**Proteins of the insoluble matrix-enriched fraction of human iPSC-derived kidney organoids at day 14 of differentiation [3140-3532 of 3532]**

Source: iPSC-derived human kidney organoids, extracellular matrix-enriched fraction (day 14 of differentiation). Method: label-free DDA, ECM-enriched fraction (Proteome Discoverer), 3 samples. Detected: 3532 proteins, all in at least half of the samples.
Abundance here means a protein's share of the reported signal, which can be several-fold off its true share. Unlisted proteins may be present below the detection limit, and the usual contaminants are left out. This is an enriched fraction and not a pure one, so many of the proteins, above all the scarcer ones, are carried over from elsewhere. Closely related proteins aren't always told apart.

3140. SMARCD2	4.2 ppm, known location: nucleus
3141. XPNPEP3	4.2 ppm, known location: mitochondrion and cytoplasm
3142. PRPF39	4.2 ppm, known location: nucleus
3143. RFX1	4.2 ppm, known location: nucleus
3144. RPS6KB1	4.2 ppm
3145. GRK2	4.2 ppm, known location: cytoplasm and cell membrane
3146. NEDD4L	4.2 ppm, known location: cytoplasm and Golgi
3147. HZGJ	4.2 ppm
3148. ADISSP	4.2 ppm, known location: secreted
3149. HS1BP3	4.2 ppm
3150. ZGPAT	4.1 ppm, known location: nucleus
3151. ZPR1	4.1 ppm
3152. XPC	4.1 ppm
3153. CKAP2	4.1 ppm
3154. EP300	4.1 ppm, known location: cytoplasm and nucleus
3155. PRRC2B	4.1 ppm
3156. ODF2	4.1 ppm, known location: cytoplasm and cytoskeleton
3157. ATRN	4.1 ppm
3158. GREM1	4.1 ppm, known location: secreted
3159. PLTP	4.1 ppm, known location: secreted and nucleus
3160. NKRF	4.1 ppm, known location: nucleus and nucleolus
3161. RHEB	4.1 ppm
3162. TRMT5	4 ppm, known location: mitochondrion and nucleus
3163. RAP1A	4 ppm, known location: cell membrane and cytoplasm
3164. GSK3A	4 ppm
3165. ACP3	4 ppm, known location: secreted and cell membrane
3166. ALKBH5	4 ppm, known location: nucleus
3167. GSTZ1	4 ppm
3168. ELMO2	4 ppm
3169. TSNAX	4 ppm, known location: cytoplasm and perinuclear region
3170. SETD3	4 ppm, known location: cytoplasm and nucleus
3171. ZCCHC8	4 ppm, known location: nucleus and nucleoplasm
3172. F8WAN9 – GMP reductase	4 ppm
3173. KMT5C	4 ppm, known location: nucleus and chromosome
3174. SF3B5	4 ppm, known location: nucleus
3175. GAMT	4 ppm
3176. PNPLA6	3.9 ppm, known location: endoplasmic reticulum
3177. YIF1A	3.9 ppm, known location: endoplasmic reticulum and Golgi
3178. WDR6	3.9 ppm
3179. SMAD5	3.9 ppm, known location: cytoplasm and nucleus
3180. HIRA	3.9 ppm, known location: nucleus and pml body
3181. NRAS	3.9 ppm, known location: cell membrane and Golgi
3182. RPLP1	3.9 ppm
3183. TMEM192	3.9 ppm, known location: lysosome and late endosome
3184. TBPL1	3.9 ppm
3185. VPS52	3.8 ppm, known location: Golgi and endosome membrane
3186. DYNLL2	3.8 ppm, known location: cytoplasm and cytoskeleton
3187. CDH1	3.8 ppm
3188. UACA	3.8 ppm
3189. PPIP5K2	3.8 ppm, known location: cytoplasm and cytosol
3190. PRKCA	3.8 ppm
3191. EIF4G3	3.8 ppm
3192. PINX1	3.8 ppm, known location: nucleus and nucleolus
3193. GLUL	3.8 ppm, known location: cytoplasm and cytosol
3194. RAB5A	3.7 ppm, known location: cell membrane and early endosome membrane
3195. SPIN2B	3.7 ppm, known location: nucleus
3196. HSPBP1	3.7 ppm
3197. GPT2	3.7 ppm
3198. B4GALT4	3.7 ppm, known location: Golgi and secreted
3199. NLE1	3.7 ppm
3200. PPL	3.7 ppm
3201. ZMYND11	3.7 ppm, known location: nucleus and chromosome
3202. HK2	3.7 ppm
3203. Q5ISC7 – Predicted NUP98/PRRX2 fusion protein	3.7 ppm
3204. BAZ1A	3.7 ppm, known location: nucleus
3205. SEMA3F	3.7 ppm
3206. KIDINS220	3.7 ppm
3207. QARS	3.7 ppm
3208. GDF11	3.7 ppm, known location: secreted
3209. UFSP2	3.6 ppm
3210. ABHD16A	3.6 ppm, known location: membrane
3211. DHTKD1	3.6 ppm, known location: mitochondrion
3212. COG7	3.6 ppm, known location: Golgi
3213. DPY19L1	3.6 ppm
3214. COA3	3.6 ppm
3215. H0YCK3 – Double-stranded RNA-specific adenosine deaminase	3.6 ppm
3216. DIS3L2	3.6 ppm
3217. CRLF1	3.6 ppm, known location: secreted
3218. ACTR1B	3.6 ppm, known location: cytoplasm and cytoskeleton
3219. SSFA2	3.5 ppm
3220. WFS1	3.5 ppm, known location: endoplasmic reticulum and cytoplasmic vesicle
3221. NSUN5	3.5 ppm, known location: nucleus and nucleolus
3222. Q6ZNR3 – CDNA FLJ27304 fis, clone TMS05176, highly similar to ATP-binding cassette, sub-family A, member 1	3.5 ppm
3223. RTRAF	3.5 ppm, known location: nucleus and cytoplasm
3224. CHSY1	3.5 ppm
3225. NEFL	3.5 ppm, known location: cell projection and axon
3226. ERCC2	3.5 ppm
3227. NOP53	3.5 ppm
3228. SYF2	3.5 ppm, known location: nucleus
3229. ATP6AP2	3.5 ppm
3230. KIF11	3.4 ppm
3231. NOB1	3.4 ppm
3232. MORF4L1	3.4 ppm
3233. DSN1	3.4 ppm, known location: nucleus and chromosome
3234. PRAF2	3.4 ppm, known location: endosome membrane
3235. NGDN	3.4 ppm, known location: nucleus and nucleolus
3236. BROX	3.4 ppm
3237. TERF2	3.4 ppm
3238. B3GALT6	3.4 ppm, known location: Golgi
3239. TRIM26	3.4 ppm, known location: cytoplasm and nucleus
3240. NAA35	3.4 ppm
3241. FASTKD2	3.4 ppm
3242. METRN	3.4 ppm
3243. A0A0A0MTP6 – Phosphatidylinositol 3,4,5-trisphosphate 5-phosphatase 2	3.3 ppm
3244. NKTR	3.3 ppm
3245. KPNA1	3.3 ppm
3246. MRPL32	3.3 ppm, known location: mitochondrion
3247. RBM33	3.3 ppm, known location: nucleus and cytoplasm
3248. ESF1	3.3 ppm, known location: nucleus and nucleolus
3249. AAMP	3.3 ppm
3250. DOCK6	3.3 ppm, known location: cytoplasm and perinuclear region
3251. TRIP6	3.3 ppm
3252. OGFR	3.3 ppm
3253. IGF1R	3.3 ppm
3254. SCYL2	3.3 ppm
3255. C3orf17	3.3 ppm
3256. SPOUT1	3.2 ppm, known location: cytoplasm and cytoskeleton
3257. FAM118B	3.2 ppm, known location: nucleus and cajal body
3258. GOLM1	3.2 ppm, known location: Golgi
3259. GOLGA3	3.2 ppm, known location: cytoplasm and Golgi
3260. ANAPC7	3.2 ppm, known location: cytoplasm and cytoskeleton
3261. KDM5B	3.2 ppm
3262. ZNF48	3.2 ppm, known location: nucleus
3263. NSMCE1	3.2 ppm
3264. SPATS2L	3.2 ppm, known location: cytoplasm and nucleus
3265. PPFIBP1	3.2 ppm, known location: cytoplasm and cell cortex
3266. PPIL2	3.2 ppm, known location: nucleus
3267. RMND1	3.2 ppm
3268. CLCN7	3.2 ppm
3269. CEPT1	3.2 ppm
3270. TSC2	3.1 ppm
3271. DCTN6	3.1 ppm, known location: cytoplasm and cytoskeleton
3272. YTHDF3	3.1 ppm
3273. STON1-GTF2A1L	3.1 ppm
3274. BRPF1	3.1 ppm, known location: nucleus and chromosome
3275. ATAD3B	3.1 ppm, known location: mitochondrion
3276. ITSN1	3.1 ppm
3277. ENY2	3.1 ppm, known location: nucleus and nucleoplasm
3278. HDHD2	3.1 ppm
3279. RAB39A	3.1 ppm, known location: cell membrane and cytoplasmic vesicle
3280. PARS2	3.1 ppm, known location: mitochondrion
3281. CSPG4	3.1 ppm, known location: cell membrane and apical cell membrane
3282. PIK3R4	3.1 ppm
3283. PTPN12	3 ppm
3284. INTS10	3 ppm, known location: nucleus
3285. INTS13	3 ppm, known location: nucleus and cytoplasm
3286. TSG101	3 ppm
3287. TONSL	3 ppm, known location: nucleus and chromosome
3288. AKAP17A	3 ppm
3289. PARD3	3 ppm
3290. FAM91A1	3 ppm
3291. WASL	3 ppm, known location: cytoplasm and cytoskeleton
3292. ZNF260	3 ppm
3293. ZC3H7A	3 ppm, known location: nucleus
3294. TXNDC16	3 ppm, known location: secreted and endoplasmic reticulum
3295. TOMM22	3 ppm, known location: mitochondrion
3296. ERCC3	2.9 ppm
3297. INTS4	2.9 ppm
3298. A0A1W2PRB8 – Cofactor required for Sp1 transcriptional activation subunit 6	2.9 ppm
3299. TBK1	2.9 ppm, known location: cytoplasm
3300. SPAG7	2.9 ppm
3301. MCM3AP	2.9 ppm, known location: nucleus and nuclear pore complex
3302. PLS1	2.9 ppm, known location: cytoplasm and cell projection
3303. PGM2L1	2.9 ppm, known location: cytoplasm and cytosol
3304. EXOC2	2.9 ppm, known location: midbody and midbody ring
3305. TMCC3	2.9 ppm
3306. GRN	2.9 ppm
3307. CDC123	2.9 ppm, known location: cytoplasm
3308. NT5C2	2.8 ppm
3309. ALG11	2.8 ppm, known location: endoplasmic reticulum
3310. SNX17	2.8 ppm
3311. TUSC3	2.8 ppm
3312. TMEM65	2.8 ppm, known location: cell membrane and mitochondrion
3313. DCHS1	2.8 ppm, known location: cell membrane
3314. KIF4A	2.8 ppm, known location: nucleus and cytoplasm
3315. PDDC1	2.8 ppm
3316. CENPVL1	2.8 ppm
3317. SRPX	2.8 ppm, known location: cell surface
3318. ATG4B	2.8 ppm
3319. PI4KA	2.8 ppm, known location: cytoplasm and cell membrane
3320. UCHL5	2.7 ppm, known location: cytoplasm and nucleus
3321. AACS	2.7 ppm, known location: cytoplasm and cytosol
3322. TRMT6	2.7 ppm, known location: nucleus
3323. ZNF512B	2.7 ppm, known location: nucleus
3324. SMIM20	2.7 ppm, known location: mitochondrion and secreted
3325. NSMCE3	2.7 ppm, known location: cytoplasm and nucleus
3326. RABL6	2.7 ppm, known location: cytoplasm and nucleus
3327. RICTOR	2.7 ppm, known location: cell membrane and endoplasmic reticulum
3328. SETDB1	2.7 ppm, known location: nucleus and cytoplasm
3329. TFPI	2.7 ppm
3330. SBSPON	2.7 ppm, known location: secreted and extracellular space
3331. OSBPL9	2.7 ppm
3332. CLTA	2.7 ppm, known location: cytoplasmic vesicle membrane and membrane
3333. SEC24A	2.7 ppm, known location: cytoplasmic vesicle and copii-coated vesicle membrane
3334. ACAD10	2.6 ppm
3335. MPHOSPH6	2.6 ppm
3336. UBFD1	2.6 ppm
3337. PCDHB2	2.6 ppm, known location: cell membrane
3338. RPAP3	2.6 ppm
3339. PHF10	2.6 ppm, known location: nucleus
3340. STK38	2.5 ppm, known location: nucleus and cytoplasm
3341. STX18	2.5 ppm, known location: endoplasmic reticulum and Golgi
3342. PHACTR4	2.5 ppm, known location: cytoplasm and cell projection
3343. POLR1A	2.5 ppm
3344. A0A087X211 – Cell proliferation-regulating inhibitor of protein phosphatase 2A	2.5 ppm
3345. PDK3	2.5 ppm, known location: mitochondrion
3346. PTPMT1	2.5 ppm, known location: mitochondrion
3347. MIOS	2.5 ppm
3348. CLK2P	2.5 ppm
3349. SLC35A2	2.5 ppm, known location: endoplasmic reticulum and Golgi
3350. MMP11	2.5 ppm, known location: secreted and extracellular space
3351. EMSY	2.5 ppm, known location: nucleus
3352. RAP2B	2.4 ppm
3353. SENP1	2.4 ppm, known location: nucleus and cytoplasm
3354. GOLM2	2.4 ppm, known location: membrane
3355. VAMP7	2.4 ppm, known location: cytoplasmic vesicle and secretory vesicle membrane
3356. RRAS2	2.4 ppm, known location: cell membrane and Golgi
3357. KDM2B	2.4 ppm
3358. ADAMTS2	2.4 ppm, known location: secreted and extracellular space
3359. ZNF865	2.4 ppm, known location: nucleus
3360. LAMA2	2.4 ppm
3361. STK4	2.4 ppm, known location: cytoplasm and nucleus
3362. FYN	2.4 ppm, known location: cytoplasm and nucleus
3363. ISOC2	2.4 ppm, known location: cytoplasm and nucleus
3364. MAP7	2.4 ppm, known location: cytoplasm and perinuclear region
3365. EHD2	2.3 ppm
3366. KLC2	2.3 ppm
3367. MSTO2P	2.3 ppm
3368. PPM1A	2.3 ppm
3369. XPA	2.3 ppm, known location: nucleus
3370. LGI2	2.3 ppm, known location: secreted
3371. CYP2S1	2.3 ppm, known location: endoplasmic reticulum and microsome membrane
3372. LYN	2.3 ppm, known location: cell membrane and nucleus
3373. FIZ1	2.3 ppm, known location: cytoplasm and nucleus
3374. UNK	2.3 ppm, known location: cytoplasm
3375. PTGIS	2.3 ppm
3376. WDR76	2.3 ppm
3377. PGM3	2.3 ppm
3378. TOX3	2.3 ppm, known location: nucleus
3379. LSG1	2.2 ppm
3380. SAP130	2.2 ppm, known location: nucleus
3381. SURF1	2.2 ppm, known location: mitochondrion
3382. SRSF8	2.2 ppm, known location: nucleus
3383. TOR1B	2.2 ppm, known location: endoplasmic reticulum and nucleus
3384. VRK3	2.2 ppm, known location: nucleus and cytoplasm
3385. SPC25	2.2 ppm, known location: nucleus and chromosome
3386. EZH2	2.2 ppm, known location: nucleus
3387. UBXN6	2.2 ppm, known location: cytoplasm and cytosol
3388. SMG9	2.2 ppm
3389. WDR91	2.2 ppm, known location: early endosome membrane and late endosome membrane
3390. THBS3	2.2 ppm
3391. GLMN	2.2 ppm
3392. USP24	2.2 ppm
3393. NUDT16	2.2 ppm
3394. USP15	2.1 ppm, known location: cytoplasm and nucleus
3395. MLYCD	2.1 ppm, known location: cytoplasm and mitochondrion
3396. BASP1	2.1 ppm, known location: cell membrane and cell projection
3397. KAT6A	2.1 ppm
3398. OSGEP	2.1 ppm
3399. KIT	2.1 ppm, known location: cell membrane and cytoplasm
3400. NIBAN1	2.1 ppm, known location: cytoplasm and membrane
3401. GIT2	2.1 ppm
3402. SWAP70	2.1 ppm, known location: cytoplasm and cell membrane
3403. DSCR3	2.1 ppm
3404. ECE1	2.1 ppm, known location: cell membrane
3405. GPKOW	2.1 ppm, known location: nucleus
3406. SUGP1	2.1 ppm
3407. TOMM40L	2.1 ppm, known location: mitochondrion
3408. MGAT5	2.1 ppm, known location: Golgi and secreted
3409. GLT8D1	2.1 ppm, known location: membrane
3410. RIPK1	2 ppm, known location: cytoplasm and cell membrane
3411. TOE1	2 ppm, known location: nucleus and nucleolus
3412. ZC3H7B	2 ppm
3413. ESS2	2 ppm, known location: nucleus
3414. GPAA1	2 ppm
3415. RPTOR	2 ppm, known location: lysosome and cytoplasm
3416. TRAPPC2	2 ppm, known location: cytoplasm and perinuclear region
3417. ROR2	2 ppm, known location: cell membrane
3418. CORO2A	2 ppm
3419. CLK2	2 ppm
3420. ELAVL4	2 ppm
3421. MAU2	2 ppm, known location: nucleus and nucleoplasm
3422. AGO2	2 ppm, known location: cytoplasm and p-body
3423. PRPH	1.9 ppm, known location: cytoplasm and cytoskeleton
3424. TBC1D15	1.9 ppm, known location: cytoplasm
3425. SENP7	1.9 ppm
3426. RARS2	1.9 ppm, known location: mitochondrion
3427. KIFC1	1.9 ppm
3428. GNAQ	1.9 ppm, known location: cell membrane and Golgi
3429. PDLIM4	1.9 ppm, known location: cytoplasm and cytoskeleton
3430. VWA5A	1.9 ppm
3431. LLPH	1.9 ppm, known location: nucleus and nucleolus
3432. BEND3	1.9 ppm, known location: nucleus and nucleolus
3433. HOXA11	1.9 ppm
3434. DAG1	1.9 ppm
3435. ENDOG	1.9 ppm, known location: mitochondrion
3436. ROCK1	1.9 ppm
3437. KIAA2013	1.9 ppm, known location: membrane
3438. PDE6D	1.9 ppm
3439. RNF213	1.9 ppm
3440. GCAT	1.9 ppm
3441. FST	1.8 ppm
3442. TTC17	1.8 ppm, known location: cytoplasm and cell membrane
3443. MARK2	1.8 ppm
3444. SDSL	1.8 ppm
3445. PCIF1	1.8 ppm, known location: nucleus
3446. ZNF516	1.8 ppm, known location: nucleus
3447. CIT	1.7 ppm, known location: cytoplasm
3448. SNX12	1.7 ppm
3449. SPICE1	1.7 ppm, known location: cytoplasm and cytoskeleton
3450. BCL7C	1.7 ppm
3451. CEP250	1.7 ppm, known location: cytoplasm and perinuclear region
3452. RAB32	1.7 ppm, known location: mitochondrion and cytoplasmic vesicle
3453. TENT2	1.7 ppm, known location: cytoplasm and nucleus
3454. SORL1	1.6 ppm
3455. RNASEH2A	1.6 ppm
3456. SPECC1L	1.6 ppm
3457. PLEKHG3	1.6 ppm
3458. SLC12A4	1.6 ppm, known location: cell membrane
3459. SHTN1	1.6 ppm, known location: perikaryon and cell projection
3460. GPATCH1	1.6 ppm
3461. A6NF29 – Mitogen-activated protein kinase	1.6 ppm
3462. CAPN5	1.5 ppm
3463. PTPN23	1.5 ppm
3464. GREB1L	1.5 ppm, known location: membrane
3465. PIP4K2A	1.5 ppm, known location: cell membrane and nucleus
3466. SALL1	1.5 ppm, known location: nucleus
3467. FTO	1.5 ppm
3468. MRPS26	1.5 ppm, known location: mitochondrion
3469. KIF18A	1.5 ppm
3470. FCSK	1.5 ppm
3471. FAT1	1.5 ppm, known location: cell membrane and nucleus
3472. RASA1	1.5 ppm
3473. SNAP29	1.4 ppm, known location: cytoplasm and Golgi
3474. VRTN	1.4 ppm, known location: nucleus
3475. NMRAL1	1.4 ppm, known location: cytoplasm and perinuclear region
3476. NDNF	1.4 ppm, known location: secreted
3477. LEFTY2	1.4 ppm, known location: secreted
3478. URB2	1.4 ppm, known location: nucleus and nucleolus
3479. PCDHGA10	1.3 ppm, known location: cell membrane
3480. TIMM29	1.3 ppm, known location: mitochondrion
3481. MYO5B	1.3 ppm, known location: cytoplasm
3482. ADAMTS4	1.3 ppm
3483. SLIT1	1.3 ppm
3484. CUL4B	1.3 ppm, known location: cytoplasm and nucleus
3485. CCDC71	1.3 ppm
3486. PPP2R1B	1.3 ppm
3487. PDK2	1.3 ppm, known location: mitochondrion
3488. SEMA3B	1.2 ppm
3489. CBX6	1.2 ppm
3490. RAP2C	1.1 ppm, known location: cytoplasm and recycling endosome membrane
3491. KIF15	1.1 ppm
3492. HOXC9	1.1 ppm
3493. TP53BP2	1.1 ppm, known location: cytoplasm and perinuclear region
3494. RPS6KA1	1.1 ppm
3495. UBE2E3	1.1 ppm
3496. ATF7	1.1 ppm
3497. UBQLN2	1.1 ppm
3498. VANGL2	1.1 ppm
3499. LTN1	1.1 ppm, known location: cytoplasm and cytosol
3500. ANGPTL6	1 ppm, known location: secreted
3501. NCK2	1 ppm, known location: cytoplasm and endoplasmic reticulum
3502. GPC3	0.98 ppm
3503. PPP2R5C	0.93 ppm
3504. PRKAR2B	0.93 ppm
3505. CES hBr2	0.92 ppm
3506. EMX2	0.89 ppm, known location: nucleus and cell projection
3507. PMM2	0.88 ppm
3508. ARFGAP3	0.88 ppm, known location: cytoplasm and Golgi
3509. MEGF6	0.86 ppm
3510. DOCK4	0.83 ppm
3511. PLXND1	0.82 ppm, known location: cell membrane and cell projection
3512. SNTB2	0.79 ppm, known location: membrane and cytoplasmic vesicle
3513. FAM32A	0.79 ppm, known location: nucleus
3514. C1QTNF12	0.77 ppm, known location: secreted
3515. DNAJB4	0.77 ppm
3516. PPP1R9A	0.77 ppm
3517. UGGT2	0.69 ppm, known location: endoplasmic reticulum
3518. BAIAP2	0.68 ppm
3519. MEX3B	0.67 ppm, known location: nucleus and cytoplasm
3520. ZNF92	0.65 ppm, known location: nucleus
3521. TMEM126B	0.64 ppm, known location: mitochondrion
3522. KDM6B	0.64 ppm, known location: nucleus
3523. NEK1	0.64 ppm, known location: nucleus and cytoplasm
3524. F5GZK2 – Collagen alpha-1(XXI) chain	0.61 ppm
3525. MKKS	0.56 ppm
3526. MAP1A	0.52 ppm
3527. CHTF18	0.51 ppm
3528. A0A0A0MS59 – Helicase SRCAP	0.49 ppm
3529. KIF5A	0.47 ppm, known location: cytoplasm and perinuclear region
3530. MSX1	0.41 ppm
3531. ITPR3	0.25 ppm, known location: endoplasmic reticulum and cytoplasmic vesicle
3532. GAL3ST1	0.15 ppm